Proteome of cultured human dermal fibroblasts (rows 1–338 of 8460)

Adult human dermal fibroblasts were grown in culture and their whole-cell proteome was measured by label-free data-independent acquisition mass spectrometry. These fibroblasts are the starting cells from which the 201B7 induced pluripotent stem cell line was reprogrammed.

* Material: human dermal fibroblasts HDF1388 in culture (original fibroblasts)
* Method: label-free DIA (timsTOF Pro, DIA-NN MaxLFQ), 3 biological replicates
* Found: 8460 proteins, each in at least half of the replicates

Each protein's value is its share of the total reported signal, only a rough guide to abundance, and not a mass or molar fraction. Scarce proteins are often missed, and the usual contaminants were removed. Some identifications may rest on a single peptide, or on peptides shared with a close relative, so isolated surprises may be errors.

LDHA (L-lactate dehydrogenase A chain): 0.61%; TUBA1C (Tubulin alpha-1C chain): 0.53%; PKM (Pyruvate kinase PKM): 0.5%; S100A4 (Protein S100-A4): 0.41%; MIF (Macrophage migration inhibitory factor): 0.39%; VIM (Vimentin): 0.38%; LGALS1 (Galectin-1): 0.36%; H2AX (Histone H2AX): 0.34%; ACTG1 (Actin, cytoplasmic 2): 0.32%; ANXA6 (Annexin A6): 0.32%; PFN1 (Profilin-1): 0.31%; FN1 (Fibronectin): 0.3%; ANXA2 (Annexin A2): 0.3%; ENO1 (Alpha-enolase): 0.3%; H4C1 (Histone H4): 0.29%; PLIN3 (Perilipin-3): 0.28%; YWHAE (14-3-3 protein epsilon): 0.28%; LMNA (Prelamin-A/C): 0.27%; EEF2 (Elongation factor 2): 0.27%.
AHNAK (Neuroblast differentiation-associated protein AHNAK): 0.26%; MVP (Major vault protein): 0.26%; CFL1 (Cofilin-1): 0.25%; FLNA (Filamin-A): 0.24%; PDIA3 (Protein disulfide-isomerase A3): 0.23%; CTSB (Cathepsin B): 0.23%; CLTC (Clathrin heavy chain 1): 0.23%; PPIA (Peptidyl-prolyl cis-trans isomerase A): 0.23%; HSPB1 (Heat shock protein beta-1): 0.23%; MYL6 (Myosin light polypeptide 6): 0.23%; TAGLN2 (Transgelin-2): 0.22%; TLN1 (Talin-1): 0.22%; CALR (Calreticulin): 0.22%; S100A6 (Protein S100-A6): 0.21%; HSP90B1 (Endoplasmin): 0.21%; PGK1 (Phosphoglycerate kinase 1): 0.21%; FKBP10 (Peptidyl-prolyl cis-trans isomerase FKBP10): 0.2%; P4HB (Protein disulfide-isomerase): 0.2%; COL1A1 (Collagen alpha-1(I) chain): 0.2%.
CAPZA1 (F-actin-capping protein subunit alpha-1): 0.2%; S100A10 (Protein S100-A10): 0.2%; HSPA5 (Endoplasmic reticulum chaperone BiP): 0.2%; CAVIN1 (Caveolae-associated protein 1): 0.2%; EEF1G (Elongation factor 1-gamma): 0.2%; TPI1 (Triosephosphate isomerase): 0.19%; STAT1 (Signal transducer and activator of transcription 1-alpha/beta): 0.19%; H3-7 (Histone H3-7): 0.19%; DAD1 (Dolichyl-diphosphooligosaccharide--protein glycosyltransferase subunit DAD1): 0.19%; ANXA1 (Annexin A1): 0.19%; CAP1 (Adenylyl cyclase-associated protein 1): 0.19%; TGM2 (Protein-glutamine gamma-glutamyltransferase 2): 0.18%; LDHB (L-lactate dehydrogenase B chain): 0.18%; LAMP2 (Lysosome-associated membrane glycoprotein 2): 0.18%; RPS7 (Small ribosomal subunit protein eS7): 0.18%; RPS9 (Small ribosomal subunit protein uS4): 0.18%; RPS16 (Small ribosomal subunit protein uS9): 0.18%; TNC (Tenascin): 0.17%; RPL13A (Large ribosomal subunit protein uL13): 0.17%.
ACTN4 (Alpha-actinin-4): 0.17%; MOXD1 (DBH-like monooxygenase protein 1): 0.17%; RPLP0 (Large ribosomal subunit protein uL10): 0.17%; RPL23 (Large ribosomal subunit protein uL14): 0.16%; RPS18 (Small ribosomal subunit protein uS13): 0.16%; HNRNPA2B1 (Heterogeneous nuclear ribonucleoproteins A2/B1): 0.16%; TMSB4X (Thymosin beta-4): 0.16%; COL6A1 (Collagen alpha-1(VI) chain): 0.16%; PPIB (Peptidyl-prolyl cis-trans isomerase B): 0.16%; HNRNPK (Heterogeneous nuclear ribonucleoprotein K): 0.16%; RPS4X (Small ribosomal subunit protein eS4, X isoform): 0.16%; PAFAH1B2 (Platelet-activating factor acetylhydrolase IB subunit alpha2): 0.16%; VCP (Transitional endoplasmic reticulum ATPase): 0.15%; ANPEP (Aminopeptidase N): 0.15%; THY1 (Thy-1 membrane glycoprotein): 0.15%; RPL3 (Large ribosomal subunit protein uL3): 0.15%; MDH2 (Malate dehydrogenase, mitochondrial): 0.15%; ALDOA (Fructose-bisphosphate aldolase A): 0.15%; Q8N1Y9 (Putative uncharacterized protein FLJ37218): 0.15%.
ATP5F1B (ATP synthase F(1) complex subunit beta, mitochondrial): 0.15%; UFM1 (Ubiquitin-fold modifier 1): 0.15%; CLIC1 (Chloride intracellular channel protein 1): 0.15%; ADH5 (Alcohol dehydrogenase class-3): 0.15%; SOD2 (Superoxide dismutase [Mn], mitochondrial): 0.15%; GSTO1 (Glutathione S-transferase omega-1): 0.15%; FSCN1 (Fascin): 0.15%; CD44 (CD44 antigen): 0.14%; PRKCSH (Glucosidase 2 subunit beta): 0.14%; RPSA (Small ribosomal subunit protein uS2): 0.14%; TKT (Transketolase): 0.14%; WDR1 (WD repeat-containing protein 1): 0.14%; PGLS (6-phosphogluconolactonase): 0.14%; RAB7A (Ras-related protein Rab-7a): 0.14%; PRDX5 (Peroxiredoxin-5, mitochondrial): 0.14%; PDIA6 (Protein disulfide-isomerase A6): 0.14%; RPS12 (Small ribosomal subunit protein eS12): 0.14%; PRDX4 (Peroxiredoxin-4): 0.14%; PTTG1IP (Pituitary tumor-transforming gene 1 protein-interacting protein): 0.14%.
ATP5F1A (ATP synthase F(1) complex subunit alpha, mitochondrial): 0.14%; GPI (Glucose-6-phosphate isomerase): 0.14%; HNRNPC (Heterogeneous nuclear ribonucleoproteins C1/C2): 0.14%; HSPA8 (Heat shock cognate 71 kDa protein): 0.14%; VCL (Vinculin): 0.14%; PRDX2 (Peroxiredoxin-2): 0.14%; MAP4 (Microtubule-associated protein 4): 0.14%; RPS3A (Small ribosomal subunit protein eS1): 0.14%; FLNC (Filamin-C): 0.13%; PSME1 (Proteasome activator complex subunit 1): 0.13%; RPL6 (Large ribosomal subunit protein eL6): 0.13%; RPS13 (Small ribosomal subunit protein uS15): 0.13%; TUBA8 (Tubulin alpha-8 chain): 0.13%; LGALS3 (Galectin-3): 0.13%; MDH1 (Malate dehydrogenase, cytoplasmic): 0.13%; CUTA (Protein CutA): 0.13%; ZYX (Zyxin): 0.13%; VAT1 (Synaptic vesicle membrane protein VAT-1 homolog): 0.13%; CKAP4 (Cytoskeleton-associated protein 4): 0.13%.
H1-5 (Histone H1.5): 0.13%; FBLN2 (Fibulin-2): 0.13%; FBLN1 (Fibulin-1): 0.13%; RPS3 (Small ribosomal subunit protein uS3): 0.13%; RPL15 (Large ribosomal subunit protein eL15): 0.13%; TGFBI (Transforming growth factor-beta-induced protein ig-h3): 0.13%; RPN1 (Dolichyl-diphosphooligosaccharide--protein glycosyltransferase subunit 1): 0.13%; PSMD11 (26S proteasome non-ATPase regulatory subunit 11): 0.12%; PRDX3 (Thioredoxin-dependent peroxide reductase, mitochondrial): 0.12%; LRRC59 (Leucine-rich repeat-containing protein 59): 0.12%; TAGLN (Transgelin): 0.12%; VTA1 (Vacuolar protein sorting-associated protein VTA1 homolog): 0.12%; COL1A2 (Collagen alpha-2(I) chain): 0.12%; RPL5 (Large ribosomal subunit protein uL18): 0.12%; PDLIM1 (PDZ and LIM domain protein 1): 0.12%; PRDX6 (Peroxiredoxin-6): 0.12%; HSP90AA1 (Heat shock protein HSP 90-alpha): 0.12%; SLC25A6 (ADP/ATP translocase 3): 0.12%; SEPTIN7 (Septin-7): 0.12%.
BASP1 (Brain acid soluble protein 1): 0.12%; CALU (Calumenin): 0.12%; RPS6 (Small ribosomal subunit protein eS6): 0.12%; SEPTIN2 (Septin-2): 0.12%; RAN (GTP-binding nuclear protein Ran): 0.12%; ITGB1 (Integrin beta-1): 0.12%; HSPE1 (10 kDa heat shock protein, mitochondrial): 0.12%; TCP1 (T-complex protein 1 subunit alpha): 0.12%; DYNC1H1 (Cytoplasmic dynein 1 heavy chain 1): 0.12%; RPS28 (Small ribosomal subunit protein eS28): 0.12%; ARPC1B (Actin-related protein 2/3 complex subunit 1B): 0.12%; NT5E (5'-nucleotidase): 0.12%; ATP5MG (ATP synthase F(0) complex subunit g, mitochondrial): 0.12%; RPL18 (Large ribosomal subunit protein eL18): 0.12%; RPLP2 (Large ribosomal subunit protein P2): 0.12%; RPS14 (Small ribosomal subunit protein uS11): 0.11%; HSPG2 (Basement membrane-specific heparan sulfate proteoglycan core protein): 0.11%; ARHGDIA (Rho GDP-dissociation inhibitor 1): 0.11%; RPS24 (Small ribosomal subunit protein eS24): 0.11%.
RPL4 (Large ribosomal subunit protein uL4): 0.11%; RPL7 (Large ribosomal subunit protein uL30): 0.11%; RNH1 (Ribonuclease inhibitor): 0.11%; RPL30 (Large ribosomal subunit protein eL30): 0.11%; RPL12 (Large ribosomal subunit protein uL11): 0.11%; PHPT1 (14 kDa phosphohistidine phosphatase): 0.11%; RPL10 (Large ribosomal subunit protein uL16): 0.11%; PGAM1 (Phosphoglycerate mutase 1): 0.11%; RCN3 (Reticulocalbin-3): 0.11%; CSTB (Cystatin-B): 0.11%; TPM4 (Tropomyosin alpha-4 chain): 0.11%; HSPD1 (60 kDa heat shock protein, mitochondrial): 0.11%; FKBP9 (Peptidyl-prolyl cis-trans isomerase FKBP9): 0.11%; COTL1 (Coactosin-like protein): 0.11%; MYH9 (Myosin-9): 0.11%; FBN1 (Fibrillin-1): 0.11%; RPS19 (Small ribosomal subunit protein eS19): 0.1%; ENO3 (Beta-enolase): 0.1%; RACK1 (Small ribosomal subunit protein RACK1): 0.1%.
CANX (Calnexin): 0.1%; HSPA1L (Heat shock 70 kDa protein 1-like): 0.1%; LASP1 (LIM and SH3 domain protein 1): 0.1%; CYB5R3 (NADH-cytochrome b5 reductase 3): 0.1%; SERPINH1 (Serpin H1): 0.1%; SLC25A3 (Solute carrier family 25 member 3): 0.1%; MAP1B (Microtubule-associated protein 1B): 0.1%; GNG12 (Guanine nucleotide-binding protein G(I)/G(S)/G(O) subunit gamma-12): 0.1%; HSPA9 (Stress-70 protein, mitochondrial): 0.1%; MYOF (Myoferlin): 0.1%; RPS21 (Small ribosomal subunit protein eS21): 0.1%; DDAH1 (N(G),N(G)-dimethylarginine dimethylaminohydrolase 1): 0.1%; TXNDC5 (Thioredoxin domain-containing protein 5): 0.1%; RPS23 (Small ribosomal subunit protein uS12): 0.1%; RPS5 (Small ribosomal subunit protein uS7): 0.1%; PLS3 (Plastin-3): 0.099%; RPL14 (Large ribosomal subunit protein eL14): 0.099%; GAPDH (Glyceraldehyde-3-phosphate dehydrogenase): 0.098%; ANXA4 (Annexin A4): 0.098%.
KPNB1 (Importin subunit beta-1): 0.098%; TUBB6 (Tubulin beta-6 chain): 0.097%; S100A13 (Protein S100-A13): 0.097%; GDI2 (Rab GDP dissociation inhibitor beta): 0.097%; PARK7 (Parkinson disease protein 7): 0.096%; MARCKS (Myristoylated alanine-rich C-kinase substrate): 0.096%; RPL35A (Large ribosomal subunit protein eL33): 0.096%; EHD2 (EH domain-containing protein 2): 0.094%; PDLIM7 (PDZ and LIM domain protein 7): 0.093%; SLC25A5 (ADP/ATP translocase 2): 0.093%; ACTBL2 (Beta-actin-like protein 2): 0.093%; PCBP1 (Poly(rC)-binding protein 1): 0.093%; MT-CO2 (Cytochrome c oxidase subunit 2): 0.093%; CCT2 (T-complex protein 1 subunit beta): 0.092%; DPYSL2 (Dihydropyrimidinase-related protein 2): 0.092%; HUWE1 (E3 ubiquitin-protein ligase HUWE1): 0.091%; PEA15 (Astrocytic phosphoprotein PEA-15): 0.091%; PEBP1 (Phosphatidylethanolamine-binding protein 1): 0.091%; CAPG (Macrophage-capping protein): 0.091%.
CKB (Creatine kinase B-type): 0.091%; RAB10 (Ras-related protein Rab-10): 0.09%; SH3BGRL3 (SH3 domain-binding glutamic acid-rich-like protein 3): 0.09%; YWHAQ (14-3-3 protein theta): 0.089%; SRSF3 (Serine/arginine-rich splicing factor 3): 0.088%; SRM (Spermidine synthase): 0.088%; ACTR3 (Actin-related protein 3): 0.088%; TMSB10 (Thymosin beta-10): 0.087%; CMPK1 (UMP-CMP kinase): 0.087%; PSAP (Prosaposin): 0.086%; PGRMC1 (Membrane-associated progesterone receptor component 1): 0.086%; HLA-A (HLA class I histocompatibility antigen, A alpha chain): 0.086%; DDOST (Dolichyl-diphosphooligosaccharide--protein glycosyltransferase 48 kDa subunit): 0.086%; RPS25 (Small ribosomal subunit protein eS25): 0.085%; HNRNPU (Heterogeneous nuclear ribonucleoprotein U): 0.085%; RPL8 (Large ribosomal subunit protein uL2): 0.085%; ACTR2 (Actin-related protein 2): 0.084%; UGDH (UDP-glucose 6-dehydrogenase): 0.084%; SERPINB6 (Serpin B6): 0.084%.
HDLBP (Vigilin): 0.084%; PDIA4 (Protein disulfide-isomerase A4): 0.084%; ARCN1 (Coatomer subunit delta): 0.083%; RPL7A (Large ribosomal subunit protein eL8): 0.083%; HSPB7 (Heat shock protein beta-7): 0.083%; PFKP (ATP-dependent 6-phosphofructokinase, platelet type): 0.083%; SPARC (SPARC): 0.083%; RPS2 (Small ribosomal subunit protein uS5): 0.082%; PABPC1 (Polyadenylate-binding protein 1): 0.082%; PPP1CB (Serine/threonine-protein phosphatase PP1-beta catalytic subunit): 0.082%; ANXA7 (Annexin A7): 0.081%; FARSA (Phenylalanine--tRNA ligase alpha subunit): 0.081%; UBE2L3 (Ubiquitin-conjugating enzyme E2 L3): 0.081%; TRAP1 (Heat shock protein 75 kDa, mitochondrial): 0.08%; RPLP1 (Large ribosomal subunit protein P1): 0.08%; RPL27 (Large ribosomal subunit protein eL27): 0.08%; CORO1C (Coronin-1C): 0.08%; ERP29 (Endoplasmic reticulum resident protein 29): 0.08%; TSPO (Translocator protein): 0.08%.
AP2A1 (AP-2 complex subunit alpha-1): 0.079%; CD59 (CD59 glycoprotein): 0.079%; FLNB (Filamin-B): 0.078%; HTRA1 (Serine protease HTRA1): 0.078%; MYL9 (Myosin regulatory light polypeptide 9): 0.078%; CCT3 (T-complex protein 1 subunit gamma): 0.078%; HMGB1 (High mobility group protein B1): 0.077%; PHGDH (D-3-phosphoglycerate dehydrogenase): 0.077%; LRP1 (Prolow-density lipoprotein receptor-related protein 1): 0.077%; RARS1 (Arginine--tRNA ligase, cytoplasmic): 0.077%; GYG1 (Glycogenin-1): 0.076%; COL6A2 (Collagen alpha-2(VI) chain): 0.076%; HADHB (Trifunctional enzyme subunit beta, mitochondrial): 0.076%; G6PD (Glucose-6-phosphate 1-dehydrogenase): 0.075%; IQGAP1 (Ras GTPase-activating-like protein IQGAP1): 0.075%; CDC42 (Cell division control protein 42 homolog): 0.075%; TUBB4B (Tubulin beta-4B chain): 0.075%; CTTN (Src substrate cortactin): 0.075%; CS (Citrate synthase, mitochondrial): 0.075%.
DPP4 (Dipeptidyl peptidase 4): 0.074%; RCN1 (Reticulocalbin-1): 0.074%; CCT6A (T-complex protein 1 subunit zeta): 0.074%; RPS29 (Small ribosomal subunit protein uS14): 0.074%; COMT (Catechol O-methyltransferase): 0.074%; VPS29 (Vacuolar protein sorting-associated protein 29): 0.074%; ARF4 (ADP-ribosylation factor 4): 0.074%; PLPP3 (Phospholipid phosphatase 3): 0.073%; SND1 (Staphylococcal nuclease domain-containing protein 1): 0.073%; PCYOX1 (Prenylcysteine oxidase 1): 0.073%; ASPH (Aspartyl/asparaginyl beta-hydroxylase): 0.072%; TMEM43 (Transmembrane protein 43): 0.072%; CRYAB (Alpha-crystallin B chain): 0.072%; PSMD2 (26S proteasome non-ATPase regulatory subunit 2): 0.072%; ATIC (Bifunctional purine biosynthesis protein ATIC): 0.072%; HSPB6 (Heat shock protein beta-6): 0.072%; MYO1C (Unconventional myosin-Ic): 0.071%; PSAT1 (Phosphoserine aminotransferase): 0.071%; RAD23B (UV excision repair protein RAD23 homolog B): 0.071%.
CD248 (Endosialin): 0.071%; RPS11 (Small ribosomal subunit protein uS17): 0.071%; RPL10A (Large ribosomal subunit protein uL1): 0.071%; FHL2 (Four and a half LIM domains protein 2): 0.071%; RPL13 (Large ribosomal subunit protein eL13): 0.071%; PSMB2 (Proteasome subunit beta type-2): 0.071%; RPL31 (Large ribosomal subunit protein eL31): 0.07%; UBE2N (Ubiquitin-conjugating enzyme E2 N): 0.07%; PGD (6-phosphogluconate dehydrogenase, decarboxylating): 0.07%; SEPTIN9 (Septin-9): 0.07%; S100A11 (Protein S100-A11): 0.07%; AKR1C3 (Aldo-keto reductase family 1 member C3): 0.07%; NMT1 (Glycylpeptide N-tetradecanoyltransferase 1): 0.07%; LMAN1 (Protein ERGIC-53): 0.069%; THBS1 (Thrombospondin-1): 0.069%; CLIC4 (Chloride intracellular channel protein 4): 0.069%; PSMD6 (26S proteasome non-ATPase regulatory subunit 6): 0.069%; HYOU1 (Hypoxia up-regulated protein 1): 0.069%; RPS20 (Small ribosomal subunit protein uS10): 0.069%.
SBDS (Ribosome maturation protein SBDS): 0.069%; AP2B1 (AP-2 complex subunit beta): 0.068%; RPL23A (Large ribosomal subunit protein uL23): 0.068%; FKBP1A (Peptidyl-prolyl cis-trans isomerase FKBP1A): 0.068%; CAPNS1 (Calpain small subunit 1): 0.068%; NPM1 (Nucleophosmin): 0.068%; RSU1 (Ras suppressor protein 1): 0.068%; IARS1 (Isoleucine--tRNA ligase, cytoplasmic): 0.068%; MSN (Moesin): 0.068%; PRPS1 (Ribose-phosphate pyrophosphokinase 1): 0.068%; ACLY (ATP-citrate synthase): 0.068%; RPL27A (Large ribosomal subunit protein uL15): 0.067%; ARL6IP5 (PRA1 family protein 3): 0.067%; ETF1 (Eukaryotic peptide chain release factor subunit 1): 0.067%; YWHAG (14-3-3 protein gamma): 0.066%; CCT8 (T-complex protein 1 subunit theta): 0.066%; DARS1 (Aspartate--tRNA ligase, cytoplasmic): 0.066%; ARPC3 (Actin-related protein 2/3 complex subunit 3): 0.066%; TMED9 (Transmembrane emp24 domain-containing protein 9): 0.066%.
APRT (Adenine phosphoribosyltransferase): 0.065%; LIMA1 (LIM domain and actin-binding protein 1): 0.065%; MRC2 (C-type mannose receptor 2): 0.065%; GET3 (ATPase GET3): 0.065%; BAX (Apoptosis regulator BAX): 0.064%; ATP5PO (ATP synthase peripheral stalk subunit OSCP, mitochondrial): 0.064%; RPL18A (Large ribosomal subunit protein eL20): 0.064%; VDAC1 (Non-selective voltage-gated ion channel VDAC1): 0.064%; CBR1 (Carbonyl reductase [NADPH] 1): 0.063%; NDUFV2 (NADH dehydrogenase [ubiquinone] flavoprotein 2, mitochondrial): 0.063%; RPL35 (Large ribosomal subunit protein uL29): 0.063%; PHB1 (Prohibitin 1): 0.062%; XRCC5 (X-ray repair cross-complementing protein 5): 0.062%; YBX1 (Y-box-binding protein 1): 0.062%; ELOB (Elongin-B): 0.062%.

Mesenchymal and matrix proteins rank high alongside glycolytic and cytoskeletal housekeeping proteins, including vimentin, S100A4, galectin-1, fibronectin, type I collagen and the caveolar protein CAVIN1. Transglutaminase 2 and the collagen-folding chaperone FKBP10 also rank high, which fits matrix-producing fibroblasts.